**KEX2 Kexin in Candida albicans**

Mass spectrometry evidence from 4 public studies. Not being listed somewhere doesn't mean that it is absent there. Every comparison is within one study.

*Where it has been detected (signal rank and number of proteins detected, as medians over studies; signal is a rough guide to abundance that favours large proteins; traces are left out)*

  cultured cells — no. 1900 of 3400 (2 studies)
  bone marrow-derived macrophages (Mus musculus with Candida albicans) — no. 5500 of 9300 (1 study)

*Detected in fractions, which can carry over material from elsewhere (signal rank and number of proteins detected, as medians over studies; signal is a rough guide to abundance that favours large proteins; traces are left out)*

  biofilm, extracellular vesicles — no. 98 of 400 (1 study)